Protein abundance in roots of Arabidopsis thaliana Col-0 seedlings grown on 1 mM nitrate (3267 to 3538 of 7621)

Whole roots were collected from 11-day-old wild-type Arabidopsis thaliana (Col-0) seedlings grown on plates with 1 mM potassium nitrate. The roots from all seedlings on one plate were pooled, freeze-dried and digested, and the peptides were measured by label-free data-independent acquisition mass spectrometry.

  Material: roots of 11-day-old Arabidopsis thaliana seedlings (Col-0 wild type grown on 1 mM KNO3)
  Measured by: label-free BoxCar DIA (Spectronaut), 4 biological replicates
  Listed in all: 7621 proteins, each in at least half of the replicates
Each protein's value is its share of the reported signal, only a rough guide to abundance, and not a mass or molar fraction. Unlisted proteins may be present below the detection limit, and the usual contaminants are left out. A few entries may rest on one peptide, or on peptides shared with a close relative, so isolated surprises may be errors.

| Rank | Gene | Protein | Abundance (ppm) |
| --- | --- | --- | --- |
| 3267 | At3g06770 | Pectin lyase-like superfamily protein | 39 |
| 3268 | NAT5 | Nucleobase-ascorbate transporter 5 | 39 |
| 3269 | At4g10480 | Nascent polypeptide-associated complex subunit alpha-like protein 4 | 39 |
| 3270 | BGAL8 | Beta-galactosidase 8 | 39 |
| 3271 | BCHC2 | BEACH domain-containing protein C2 | 39 |
| 3272 | At1g13510 | Uncharacterized protein At1g13510 | 39 |
| 3273 | ZW10 | Centromere/kinetochore protein zw10 homolog | 39 |
| 3274 | VHA-G2 | V-type proton ATPase subunit G2 | 39 |
| 3275 | SQE4 | Squalene epoxidase 4 | 39 |
| 3276 | RPA2B | Replication protein A 32 kDa subunit B | 39 |
| 3277 | AOC4 | Allene oxide cyclase 4, chloroplastic | 39 |
| 3278 | At1g24240 | Ribosomal protein L19 family protein | 38 |
| 3279 | WAP | WPP domain-associated protein | 38 |
| 3280 | YAK1 | Dual specificity protein kinase YAK1 homolog | 38 |
| 3281 | GSDA | Guanosine deaminase | 38 |
| 3282 | At5g59960 | K-stimulated pyrophosphate-energized sodium pump protein | 38 |
| 3283 | At5g48380 | Probably inactive leucine-rich repeat receptor-like protein kinase At5g48380 | 38 |
| 3284 | ALDH10A9 | Aminoaldehyde dehydrogenase ALDH10A9, peroxisomal | 38 |
| 3285 | At1g67360 | REF/SRPP-like protein At1g67360 | 38 |
| 3286 | PER66 | Peroxidase 66 | 38 |
| 3287 | MSD1 | Superoxide dismutase [Mn] 1, mitochondrial | 38 |
| 3288 | VAMP727 | Vesicle-associated membrane protein 727 | 38 |
| 3289 | UGE1 | Bifunctional UDP-glucose 4-epimerase and UDP-xylose 4-epimerase 1 | 38 |
| 3290 | RH9 | DEAD-box ATP-dependent RNA helicase 9, mitochondrial | 38 |
| 3291 | LDL1 | Lysine-specific histone demethylase 1 homolog 1 | 38 |
| 3292 | RPL3B | Large ribosomal subunit protein uL3m | 38 |
| 3293 | At3g51250 | Senescence/dehydration-associated protein At3g51250 | 38 |
| 3294 | PER17 | Peroxidase 17 | 38 |
| 3295 | AP5M | AP-5 complex subunit mu | 38 |
| 3296 | FYPP1 | Phytochrome-associated serine/threonine-protein phosphatase 1 | 38 |
| 3297 | CRK11 | Cysteine-rich receptor-like protein kinase 11 | 38 |
| 3298 | XI-2 | Myosin-6 | 38 |
| 3299 | PAH1 | Phosphatidate phosphatase PAH1 | 38 |
| 3300 | OXA1L | Mitochondrial inner membrane protein OXA1-like | 38 |
| 3301 | GSTU13 | Glutathione S-transferase U13 | 38 |
| 3302 | ACR4 | ACT domain-containing protein ACR4 | 38 |
| 3303 | PDIL5-4 | Protein disulfide-isomerase 5-4 | 38 |
| 3304 | At3g48380 | Probable Ufm1-specific protease | 38 |
| 3305 | PRP3 | Proline-rich protein 3 | 38 |
| 3306 | At2g25730 | zinc finger FYVE domain protein | 38 |
| 3307 | RPS9M | Small ribosomal subunit protein uS9m | 38 |
| 3308 | At3g52610 | GATA zinc finger protein | 38 |
| 3309 | ACS6 | 1-aminocyclopropane-1-carboxylate synthase 6 | 38 |
| 3310 | CCT6B | T-complex protein 1 subunit zeta 2 | 38 |
| 3311 | At1g62600 | Flavin-containing monooxygenase FMO GS-OX-like 4 | 38 |
| 3312 | AIPP3 | ASI1-immunoprecipitated protein 3 | 38 |
| 3313 | PDS | 15-cis-phytoene desaturase, chloroplastic/chromoplastic | 38 |
| 3314 | EIL1 | ETHYLENE INSENSITIVE 3-like 1 protein | 38 |
| 3315 | At5g08300 | Succinate--CoA ligase [ADP-forming] subunit alpha-1, mitochondrial | 38 |
| 3316 | At5g24100 | Inactive leucine-rich repeat receptor-like serine/threonine-protein kinase At5g24100 | 38 |
| 3317 | RWA3 | Protein REDUCED WALL ACETYLATION 3 | 38 |
| 3318 | At3g58660 | Ribosomal protein L1p/L10e family | 38 |
| 3319 | PSP | Phosphoserine phosphatase, chloroplastic | 38 |
| 3320 | At5g58410 | E3 ubiquitin-protein ligase listerin | 38 |
| 3321 | ANT1 | Amino acid transporter ANT1 | 38 |
| 3322 | GET3B | ATPase GET3B | 38 |
| 3323 | At1g10490 | RNA cytidine acetyltransferase 1 | 38 |
| 3324 | MPK16 | Mitogen-activated protein kinase 16 | 38 |
| 3325 | HAG2 | Histone acetyltransferase type B catalytic subunit | 38 |
| 3326 | AT5G51350 | Leucine-rich repeat transmembrane protein kinase family protein | 38 |
| 3327 | At5g48480 | Uncharacterized protein At5g48480 | 38 |
| 3328 | At4g27020 | inositol-1%2C4%2C5-trisphosphate 5-phosphatase | 38 |
| 3329 | At2g23370 | cyclin delta-3 | 38 |
| 3330 | UGE5 | UDP-glucose 4-epimerase 5 | 38 |
| 3331 | At4g35560 | Transducin/WD40 repeat-like superfamily protein | 38 |
| 3332 | TMKL1 | Putative kinase-like protein TMKL1 | 38 |
| 3333 | PAP1 | Probable inactive purple acid phosphatase 1 | 38 |
| 3334 | PERK1 | Proline-rich receptor-like protein kinase PERK1 | 37 |
| 3335 | AIG2B | Protein AIG2 B | 37 |
| 3336 | ARL8A | ADP-ribosylation factor-like protein 8a | 37 |
| 3337 | At5g48370 | Thioesterase/thiol ester dehydrase-isomerase superfamily protein | 37 |
| 3338 | At1g43860 | sequence-specific DNA binding transcription factor | 37 |
| 3339 | AHL1 | AT-hook motif nuclear-localized protein 1 | 37 |
| 3340 | At1g51650 | ATP synthase subunit epsilon, mitochondrial | 37 |
| 3341 | PABN3 | Polyadenylate-binding protein 3 | 37 |
| 3342 | FYPP3 | Phytochrome-associated serine/threonine-protein phosphatase 3 | 37 |
| 3343 | At1g75140 | Uncharacterized membrane protein At1g75140 | 37 |
| 3344 | VOZ2 | Transcription factor VOZ2 | 37 |
| 3345 | CASP | Protein CASP | 37 |
| 3346 | At3g17380 | TRAF-like family protein | 37 |
| 3347 | ACLB-2 | ATP-citrate synthase beta chain protein 2 | 37 |
| 3348 | At3g28670 | oxidoreductase%2C zinc-binding dehydrogenase family protein | 37 |
| 3349 | At4g12980 | Cytochrome b561 and DOMON domain-containing protein At4g12980 | 37 |
| 3350 | MAM3 | Methylthioalkylmalate synthase 3, chloroplastic | 37 |
| 3351 | SCPL1 | Serine carboxypeptidase-like 1 | 37 |
| 3352 | VAMP713 | Vesicle-associated membrane protein 713 | 37 |
| 3353 | BRM | ATP-dependent helicase BRM | 37 |
| 3354 | PUB13 | U-box domain-containing protein 13 | 37 |
| 3355 | RABG2 | Ras-related protein RABG2 | 37 |
| 3356 | NIFS1 | Cysteine desulfurase, mitochondrial | 37 |
| 3357 | CPK27 | Calcium-dependent protein kinase 27 | 37 |
| 3358 | RPL8C | Large ribosomal subunit protein uL2x | 37 |
| 3359 | FLA15 | Fasciclin-like arabinogalactan protein 15 | 37 |
| 3360 | PYR4 | Dihydroorotase, mitochondrial | 37 |
| 3361 | HOZ | Non-canonical heme oxygenase HOZ, chloroplastic | 37 |
| 3362 | CML21 | Probable calcium-binding protein CML21 | 37 |
| 3363 | At3g45620 | Transducin/WD40 repeat-like superfamily protein | 37 |
| 3364 | CYP74A | Allene oxide synthase, chloroplastic | 37 |
| 3365 | PFK5 | ATP-dependent 6-phosphofructokinase 5, chloroplastic | 37 |
| 3366 | ABCB1 | ABC transporter B family member 1 | 37 |
| 3367 | KCS1 | 3-ketoacyl-CoA synthase 1 | 37 |
| 3368 | PGIP1 | Polygalacturonase inhibitor 1 | 37 |
| 3369 | At4g27100 | Ypt/Rab-GAP domain of gyp1p superfamily protein | 37 |
| 3370 | RPL35AC | Large ribosomal subunit protein eL33y | 37 |
| 3371 | RFC1 | Replication factor C subunit 1 | 37 |
| 3372 | MED16 | Mediator of RNA polymerase II transcription subunit 16 | 37 |
| 3373 | AT3G58110 | hypothetical protein | 37 |
| 3374 | CSD2 | Superoxide dismutase [Cu-Zn] 2, chloroplastic | 37 |
| 3375 | MLO6 | MLO-like protein 6 | 37 |
| 3376 | CRK5 | CDPK-related kinase 5 | 37 |
| 3377 | At1g48950 | C3HC zinc finger-like protein | 37 |
| 3378 | At2g45640 | Histone deacetylase complex subunit SAP18 | 37 |
| 3379 | OVA2 | Isoleucine--tRNA ligase, chloroplastic/mitochondrial | 37 |
| 3380 | CYP705A22 | Cytochrome P450 705A22 | 36 |
| 3381 | AT3G05090 | Transducin/WD40 repeat-like superfamily protein | 36 |
| 3382 | At3g01520 | Universal stress protein A-like protein | 36 |
| 3383 | At1g08370 | mRNA-decapping enzyme-like protein | 36 |
| 3384 | ABCB27 | ABC transporter B family member 27 | 36 |
| 3385 | At3g20790 | NAD(P)-binding Rossmann-fold superfamily protein | 36 |
| 3386 | At1g26460 | Pentatricopeptide repeat-containing protein At1g26460, mitochondrial | 36 |
| 3387 | RPL6A | Large ribosomal subunit protein eL6z | 36 |
| 3388 | TIP2-2 | Probable aquaporin TIP2-2 | 36 |
| 3389 | AT1G05240 | Peroxidase superfamily protein | 36 |
| 3390 | At3g62810 | complex 1 family protein / LVR family protein | 36 |
| 3391 | At5g12400 | PHD-finger and DNA binding domain-containing protein | 36 |
| 3392 | CLPR3 | ATP-dependent Clp protease proteolytic subunit-related protein 3, chloroplastic | 36 |
| 3393 | SRL1 | Pre-mRNA splicing factor SR-like 1 | 36 |
| 3394 | At5g48020 | 2-oxoglutarate (2OG) and Fe(II)-dependent oxygenase superfamily protein | 36 |
| 3395 | At2g36580 | Pyruvate kinase family protein | 36 |
| 3396 | At4g34150 | Calcium-dependent lipid-binding (CaLB domain) family protein | 36 |
| 3397 | At4g24270 | EMBRYO DEFECTIVE 140 | 36 |
| 3398 | ALMT3 | Putative aluminum-activated malate transporter 3 | 36 |
| 3399 | At1g19880 | Regulator of chromosome condensation (RCC1) family protein | 36 |
| 3400 | RALF1 | Protein RALF-like 1 | 36 |
| 3401 | At3g51130 | PHAF1 protein At3g51130 | 36 |
| 3402 | At1g21200 | sequence-specific DNA binding transcription factor | 36 |
| 3403 | At4g39820 | Tetratricopeptide repeat (TPR)-like superfamily protein | 36 |
| 3404 | SEC23A | Protein transport protein SEC23 A | 36 |
| 3405 | At1g07970 | cytochrome B561%2C amino-terminal protein | 36 |
| 3406 | At1g60620 | RNA polymerase I subunit 43 | 36 |
| 3407 | At3g12760 | defective in cullin neddylation protein | 36 |
| 3408 | ECI2 | Enoyl-CoA delta isomerase 2, peroxisomal | 36 |
| 3409 | NOC3 | Nucleolar complex-associated protein 3 | 36 |
| 3410 | PRR1 | Pinoresinol reductase 1 | 36 |
| 3411 | VHA-F | V-type proton ATPase subunit F | 36 |
| 3412 | BGLU16 | Beta-glucosidase 16 | 36 |
| 3413 | At2g34050 | ATP synthase F1 complex assembly factor | 36 |
| 3414 | PNP2 | Polyribonucleotide nucleotidyltransferase 2, mitochondrial | 36 |
| 3415 | At4g37210 | Tetratricopeptide repeat (TPR)-like superfamily protein | 36 |
| 3416 | RPL31C | Large ribosomal subunit protein eL31x | 36 |
| 3417 | At2g01630 | Glucan endo-1,3-beta-glucosidase 3 | 36 |
| 3418 | INT1 | Inositol transporter 1 | 36 |
| 3419 | At3g17340 | ARM repeat superfamily protein | 36 |
| 3420 | At5g11810 | rhomboid family protein | 36 |
| 3421 | At5g52580 | RabGAP/TBC domain-containing protein | 36 |
| 3422 | At2g03821 | Uncharacterized protein | 36 |
| 3423 | PAP6 | Plastid-lipid-associated protein 6, chloroplastic | 36 |
| 3424 | At1g26690 | Transmembrane emp24 domain-containing protein p24delta9 | 36 |
| 3425 | APF1 | Aspartyl protease family protein 1 | 36 |
| 3426 | At5g60460 | Preprotein translocase Sec%2C Sec61-beta subunit protein | 36 |
| 3427 | HDT2 | Histone deacetylase HDT2 | 36 |
| 3428 | At2g36410 | transcriptional activator (DUF662) | 36 |
| 3429 | At5g12110 | Elongation factor 1-beta 1 | 36 |
| 3430 | IPUT1 | Inositol phosphorylceramide glucuronosyltransferase 1 | 36 |
| 3431 | BHLH128 | Transcription factor bHLH128 | 36 |
| 3432 | CCS | Copper chaperone for superoxide dismutase, chloroplastic/cytosolic | 36 |
| 3433 | GRXS17 | Monothiol glutaredoxin-S17 | 36 |
| 3434 | At1g61730 | Probable transcription factor At1g61730 | 36 |
| 3435 | At1g65220 | ARM repeat superfamily protein | 36 |
| 3436 | SPHK1 | Sphingosine kinase 1 | 36 |
| 3437 | At1g66250 | Glucan endo-1,3-beta-glucosidase 2 | 36 |
| 3438 | At3g01590 | Galactose mutarotase-like superfamily protein | 35 |
| 3439 | At2g38000 | chaperone protein dnaJ-like protein | 35 |
| 3440 | At5g50150 | NEP-interacting protein%2C putative (DUF239) | 35 |
| 3441 | At1g22660 | Polynucleotide adenylyltransferase family protein | 35 |
| 3442 | AT1G67580 | Protein kinase superfamily protein | 35 |
| 3443 | At1g10310 | NADPH-dependent pterin aldehyde reductase | 35 |
| 3444 | THE1 | Receptor-like protein kinase THESEUS 1 | 35 |
| 3445 | At4g24780 | Probable pectate lyase 18 | 35 |
| 3446 | At1g11360 | Adenine nucleotide alpha hydrolases-like superfamily protein | 35 |
| 3447 | TIM23-2 | Mitochondrial import inner membrane translocase subunit TIM23-2 | 35 |
| 3448 | At2g19790 | AP-4 complex subunit sigma | 35 |
| 3449 | NAA20 | N-terminal acetyltransferase B complex catalytic subunit NAA20 | 35 |
| 3450 | At5g64460 | Phosphoglycerate mutase-like protein 1 | 35 |
| 3451 | AMC1 | Metacaspase-1 | 35 |
| 3452 | RH53 | DEAD-box ATP-dependent RNA helicase 53, mitochondrial | 35 |
| 3453 | At1g67900 | BTB/POZ domain-containing protein At1g67900 | 35 |
| 3454 | NOP2C | rRNA (cytosine-C(5))-methyltransferase NOP2C | 35 |
| 3455 | PUX4 | Plant UBX domain-containing protein 4 | 35 |
| 3456 | At5g25930 | kinase family with leucine-rich repeat domain-containing protein | 35 |
| 3457 | At1g19480 | DNA glycosylase superfamily protein | 35 |
| 3458 | RLP12 | Receptor-like protein 12 | 35 |
| 3459 | XI-I | Myosin-15 | 35 |
| 3460 | CBSCBSPB1 | CBS domain-containing protein CBSCBSPB1 | 35 |
| 3461 | AT5G04760 | Duplicated homeodomain-like superfamily protein | 35 |
| 3462 | PER50 | Peroxidase 50 | 35 |
| 3463 | At2g24330 | Uncharacterized protein At2g24330 | 35 |
| 3464 | At5g21950 | alpha/beta-Hydrolases superfamily protein | 35 |
| 3465 | At5g35200 | Putative clathrin assembly protein At5g35200 | 35 |
| 3466 | NPC3 | Non-specific phospholipase C3 | 35 |
| 3467 | ARAC4 | Rac-like GTP-binding protein ARAC4 | 35 |
| 3468 | PDC3 | Pyruvate decarboxylase 3 | 35 |
| 3469 | AT1G50560 | cytochrome P450%2C family 705%2C subfamily A%2C polypeptide 25 | 35 |
| 3470 | At5g59700 | Probable receptor-like protein kinase At5g59700 | 35 |
| 3471 | At2g37050 | Leucine-rich repeat protein kinase family protein | 35 |
| 3472 | OFUT29 | O-fucosyltransferase 29 | 35 |
| 3473 | DYW9 | Pentatricopeptide repeat-containing protein At4g30700 | 35 |
| 3474 | At5g23575 | Transmembrane CLPTM1 family protein | 35 |
| 3475 | SCPL50 | Serine carboxypeptidase-like 50 | 35 |
| 3476 | MORF5 | Multiple organellar RNA editing factor 5, chloroplastic/mitochondrial | 35 |
| 3477 | HOP3 | Hsp70-Hsp90 organizing protein 3 | 35 |
| 3478 | LIF2 | Heterogeneous nuclear ribonucleoprotein Q | 34 |
| 3479 | RABC1 | Ras-related protein RABC1 | 34 |
| 3480 | NOF1 | Protein NUCLEOLAR FACTOR 1 | 34 |
| 3481 | NDA2 | Internal alternative NAD(P)H-ubiquinone oxidoreductase A2, mitochondrial | 34 |
| 3482 | P85 | Senescence/dehydration-associated protein At4g35985, chloroplastic | 34 |
| 3483 | HMGA | HMG-Y-related protein A | 34 |
| 3484 | GSTU9 | Glutathione S-transferase U9 | 34 |
| 3485 | AT1G60850 | DNA-directed RNA polymerase family protein | 34 |
| 3486 | SYP32 | Syntaxin-32 | 34 |
| 3487 | 4CLL5 | Peroxisomal OPC-8:0-CoA ligase 1 | 34 |
| 3488 | CHI1 | Chalcone--flavanone isomerase 1 | 34 |
| 3489 | PER73 | Peroxidase 73 | 34 |
| 3490 | At5g47840 | Adenylate kinase 2, chloroplastic | 34 |
| 3491 | OCT5 | Organic cation/carnitine transporter 5 | 34 |
| 3492 | At5g37030 | P-loop containing nucleoside triphosphate hydrolases superfamily protein | 34 |
| 3493 | MSR4 | Peptide methionine sulfoxide reductase A4, chloroplastic | 34 |
| 3494 | At4g13350 | NSP (nuclear shuttle protein)-interacting GTPase | 34 |
| 3495 | At5g50380 | exocyst subunit exo70 family protein F1 | 34 |
| 3496 | UBA2B | UBP1-associated protein 2B | 34 |
| 3497 | PUX10 | Plant UBX domain-containing protein 10 | 34 |
| 3498 | HSL1 | Receptor-like protein kinase HSL1 | 34 |
| 3499 | At1g22200 | Endoplasmic reticulum vesicle transporter protein | 34 |
| 3500 | At2g44710 | RNA-binding (RRM/RBD/RNP motifs) family protein | 34 |
| 3501 | UCH1 | Ubiquitin carboxyl-terminal hydrolase | 34 |
| 3502 | At3g47670 | Plant invertase/pectin methylesterase inhibitor superfamily protein | 34 |
| 3503 | RPS25E | Small ribosomal subunit protein eS25w | 34 |
| 3504 | ISPH | 4-hydroxy-3-methylbut-2-enyl diphosphate reductase, chloroplastic | 34 |
| 3505 | AAH | Allantoate deiminase | 34 |
| 3506 | ORP1C | Oxysterol-binding protein-related protein 1C | 34 |
| 3507 | AT4G30996 | ubiquitin-associated protein (DUF1068) | 34 |
| 3508 | PPX1 | Serine/threonine-protein phosphatase PP-X isozyme 1 | 34 |
| 3509 | CBR2 | NADH-cytochrome b5 reductase-like protein | 34 |
| 3510 | AFC2 | Serine/threonine-protein kinase AFC2 | 34 |
| 3511 | At3g16190 | Probable inactive nicotinamidase At3g16190 | 34 |
| 3512 | AT1G67630 | DNA polymerase alpha 2 | 34 |
| 3513 | At3g12590 | Uncharacterized protein | 34 |
| 3514 | PP2AB1 | Serine/threonine protein phosphatase 2A 55 kDa regulatory subunit B alpha isoform | 34 |
| 3515 | TOL3 | TOM1-like protein 3 | 34 |
| 3516 | ADF10 | Actin-depolymerizing factor 10 | 34 |
| 3517 | AHP3 | Histidine-containing phosphotransfer protein 3 | 34 |
| 3518 | At1g73180 | Eukaryotic translation initiation factor eIF2A family protein | 34 |
| 3519 | HDA2 | Histone deacetylase 2 | 34 |
| 3520 | RPL34C | Large ribosomal subunit protein eL34x | 34 |
| 3521 | CALS10 | Callose synthase 10 | 34 |
| 3522 | AVT3C | Amino acid transporter AVT3C | 34 |
| 3523 | At5g65240 | Probable LRR receptor-like serine/threonine-protein kinase At5g65240 | 34 |
| 3524 | KIN14B | Kinesin-like protein KIN-14B | 34 |
| 3525 | At3g09085 | transmembrane protein (DUF962) | 34 |
| 3526 | PPA4 | Soluble inorganic pyrophosphatase 4 | 33 |
| 3527 | RABA2A | Ras-related protein RABA2a | 33 |
| 3528 | At3g03980 | NADPH-dependent aldehyde reductase-like protein, chloroplastic | 33 |
| 3529 | ABCC3 | ABC transporter C family member 3 | 33 |
| 3530 | B''ALPHA | Serine/threonine protein phosphatase 2A regulatory subunit B''alpha | 33 |
| 3531 | At2g19490 | DNA repair protein recA homolog 3, mitochondrial | 33 |
| 3532 | RPL31A | Large ribosomal subunit protein eL31z | 33 |
| 3533 | At2g28600 | P-loop containing nucleoside triphosphate hydrolases superfamily protein | 33 |
| 3534 | NFS2 | Cysteine desulfurase 1, chloroplastic | 33 |
| 3535 | At2g28960 | Probable LRR receptor-like serine/threonine-protein kinase At2g28960 | 33 |
| 3536 | SAE2 | SUMO-activating enzyme subunit 2 | 33 |
| 3537 | PDPK1 | 3-phosphoinositide-dependent protein kinase 1 | 33 |
| 3538 | At3g17780 | B-cell receptor-associated-like protein | 33 |